== Plasmodium falciparum PF3D7_1332900 (isoleucine--tRNA ligase) ==

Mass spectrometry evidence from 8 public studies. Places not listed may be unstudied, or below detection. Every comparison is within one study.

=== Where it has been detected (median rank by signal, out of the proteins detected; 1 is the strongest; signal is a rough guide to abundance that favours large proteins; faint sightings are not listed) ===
stage V gametocytes — no. 170 of 2300 (1 study)
asexual blood stage (Plasmodium falciparum with Homo sapiens) — no. 340 of 5900 (1 study)
cultured cells — no. 480 of 3800 (2 studies, 440 to 530)
cultured cells (Plasmodium falciparum with Homo sapiens) — no. 580 of 2500 (1 study)
gametocytes — no. 1000 of 4300 (1 study)

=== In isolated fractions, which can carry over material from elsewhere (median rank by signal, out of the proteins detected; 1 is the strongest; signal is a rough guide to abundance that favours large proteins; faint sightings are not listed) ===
gametocytes, 45-60% sucrose fraction — no. 360 of 1700 (1 study)

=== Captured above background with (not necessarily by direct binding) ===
streptavidin pull-downs from asynchronous blood-stage Plasmodium falciparum parasites with endogenously tagged AP4 mu subunit and C-terminally fused miniTurbo; rapalog vs no rapalog (C-terminal miniTurbo): 2.2× (n=2)
streptavidin pull-downs from asynchronous blood-stage Plasmodium falciparum parasites with endogenously tagged AP4 mu subunit and N-terminally fused miniTurbo; rapalog vs no rapalog (N-terminal miniTurbo): 2.3× (n=2)
anti-HA immunoprecipitates from Plasmodium falciparum DiCre clone II3 parasites in human erythrocytes at 16 h post-invasion; PfAP2-P-3HA pull-down vs control pull-down: quantified only in PfAP2-P-3HA IP (n=3)